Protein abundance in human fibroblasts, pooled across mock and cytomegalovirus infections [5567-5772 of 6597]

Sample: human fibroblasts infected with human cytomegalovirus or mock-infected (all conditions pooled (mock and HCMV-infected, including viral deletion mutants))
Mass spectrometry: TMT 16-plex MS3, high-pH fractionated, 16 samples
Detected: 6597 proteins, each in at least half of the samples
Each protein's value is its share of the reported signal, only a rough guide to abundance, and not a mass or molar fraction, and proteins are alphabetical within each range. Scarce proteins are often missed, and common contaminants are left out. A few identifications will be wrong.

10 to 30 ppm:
ABCB6 [Q9NP58]
ABHD5 [Q8WTS1]
ACSL5 [Q9ULC5]
ACSL6 [Q9UKU0]
ADAT3 [Q96EY9]
AKAP11 [Q9UKA4]
AMFR [Q9UKV5]
ANK1 [P16157]
ANK2 [Q01484]
ANKS1A [Q92625]
ANTXR1 [Q9H6X2]
APBB2 [Q92870]
ARAP3 [Q8WWN8]
ARID4B [Q4LE39]
ARL14EP [Q8N8R7]
ARL2BP [Q9Y2Y0]
ASB6 [Q9NWX5]
ATF3 [P18847]
ATP8A1 [Q9Y2Q0]
BICRA [Q9NZM4]
BIN3 [Q9NQY0]
BIRC2 [Q13490]
C11orf98 [E9PRG8]
CAV2 [P51636]
CAVIN2 [O95810]
CDC42EP1 [Q00587]
CDH11 [P55287]
CDK2AP2 [O75956]
CEMIP2 [Q9UHN6]
CHAF1A [Q13111]
CHFR [Q96EP1]
CLASRP [Q8N2M8]
COG8 [Q96MW5]
COL3A1 [P02461]
COX20 [Q5RI15]
CRY1 [Q16526]
CWC25 [Q9NXE8]
CXXC1 [Q9P0U4]
CYP2U1 [Q7Z449]
DCLK2 [Q8N568]
DCUN1D3 [Q8IWE4]
DENND1A [Q8TEH3]
DHRS11 [Q6UWP2]
DHRS4L1 [P0CG22]
DSN1 [Q9H410]
DUSP14 [O95147]
EFCAB14 [O75071]
ELOVL1 [Q9BW60]
EMP3 [P54852]
EMSY [Q7Z589]
ENOSF1 [Q7L5Y1]
EPHB3 [P54753]
ERCC6L [Q2NKX8]
ERN1 [O75460]
FAM111A [Q96PZ2]
FAM234B [A2RU67]
FAM32A [Q9Y421]
FASTKD1 [Q53R41]
FBXO7 [Q9Y3I1]
FCHSD2 [O94868]
FGFR1OP2 [Q9NVK5]
FOXJ3 [Q9UPW0]
FOXK2 [Q01167]
GINS3 [Q9BRX5]
GINS4 [Q9BRT9]
GLCE [O94923]
GMNN [O75496]
GPN1 [Q9HCN4]
GPRASP2 [Q96D09]
GSTCD [Q8NEC7]
GSTT1 [P30711]
GTF3C2 [Q8WUA4]
HSDL1 [Q3SXM5]
HSPB6 [O14558]
IBA57 [Q5T440]
INTS15 [Q96N11]
ITM2B [Q9Y287]
KDM2B [Q8NHM5]
KDM5D [Q9BY66]
KIF4A [O95239]
L2HGDH [Q9H9P8]
LAMA2 [P24043]
LARP1B [Q659C4]
LLGL1 [Q15334]
LRRC20 [Q8TCA0]
LTBR [P36941]
LZTS2 [Q9BRK4]
MAP4K3 [Q8IVH8]
MAPKAPK5 [Q8IW41]
MBD1 [Q9UIS9]
MED28 [Q9H204]
METTL2A [Q96IZ6]
MGAT5 [Q09328]
MICALL2 [Q8IY33]
MID1IP1 [Q9NPA3]
MMGT1 [Q8N4V1]
MMP2 [P08253]
MRNIP [Q6NTE8]
MRPL18 [Q9H0U6]
MRPL52 [Q86TS9]
MTHFS [P49914]
MUL1 [Q969V5]
N4BP2 [Q86UW6]
NAT14 [Q8WUY8]
NCK1 [P16333]
NDUFB8 [O95169]
NEK6 [Q9HC98]
NET1 [Q7Z628]
NGDN [Q8NEJ9]
NPTN [Q9Y639]
NUDT12 [Q9BQG2]
NXT2 [Q9NPJ8]
OPHN1 [O60890]
P4HTM [Q9NXG6]
PCBD1 [P61457]
PECR [Q9BY49]
PGAP4 [Q9BRR3]
PHRF1 [Q9P1Y6]
PIAS4 [Q8N2W9]
PIGBOS1 [A0A0B4J2F0]
PIGG [Q5H8A4]
PLAUR [Q03405]
PLCB1 [Q9NQ66]
PLCB4 [Q15147]
PLXND1 [Q9Y4D7]
PMF1 [Q6P1K2]
PNPLA2 [Q96AD5]
PPP2R3A [Q06190]
PRUNE1 [Q86TP1]
PTAR1 [Q7Z6K3]
QSOX1 [O00391]
RAD17 [O75943]
RAMAC [Q9BTL3]
RANBP10 [Q6VN20]
RAPGEF2 [Q9Y4G8]
RBMXL1 [Q96E39]
RBX1 [P62877]
RNASEH1 [O60930]
RNF220 [Q5VTB9]
RP9 [Q8TA86]
RPP21 [Q9H633]
SAMD9 [Q5K651]
SAT2 [Q96F10]
SCYL3 [Q8IZE3]
SECISBP2L [Q93073]
SENP1 [Q9P0U3]
SESTD1 [Q86VW0]
SFMBT1 [Q9UHJ3]
SIAE [Q9HAT2]
SIKE1 [Q9BRV8]
SIRT3 [Q9NTG7]
SLC12A9 [Q9BXP2]
SLC1A4 [P43007]
SLC20A2 [Q08357]
SLC38A1 [Q9H2H9]
SMYD2 [Q9NRG4]
SPRY4 [Q9C004]
SPRYD4 [Q8WW59]
SS18 [Q15532]
SSR2 [P43308]
SSX2IP [Q9Y2D8]
STARD13 [Q9Y3M8]
SYTL4 [Q96C24]
TANGO2 [Q6ICL3]
TBC1D20 [Q96BZ9]
TERF1 [P54274]
TGFB1 [P01137]
TGFB2 [P61812]
THEM4 [Q5T1C6]
THNSL1 [Q8IYQ7]
TMEM181 [Q9P2C4]
TMEM33 [P57088]
TNFRSF10D [Q9UBN6]
TNFRSF12A [Q9NP84]
TRAF6 [Q9Y4K3]
TRAM1 [Q15629]
TRAPPC2 [P0DI81]
TRPM7 [Q96QT4]
TSC22D2 [O75157]
TUBGCP6 [Q96RT7]
TVP23C [Q96ET8]
TYK2 [P29597]
TYMS [P04818]
TYW5 [A2RUC4]
UBE2J2 [Q8N2K1]
UBIAD1 [Q9Y5Z9]
UBXN8 [O00124]
UL19 [F5HI68] from Human cytomegalovirus
ULBP1 [Q9BZM6]
ULK1 [O75385]
US18 [F5HE69] from Human cytomegalovirus
USP25 [Q9UHP3]
USP36 [Q9P275]
VEZF1 [Q14119]
WARS2 [Q9UGM6]
WIPF1 [O43516]
WWC2 [Q6AWC2]
XIAP [P98170]
XPR1 [Q9UBH6]
ZBTB17 [Q13105]
ZFP91 [Q96JP5]
ZFYVE9 [O95405]
ZNF414 [Q96IQ9]
ZNG1A [Q9BRT8]
ZNHIT2 [Q9UHR6]
ZWINT [O95229]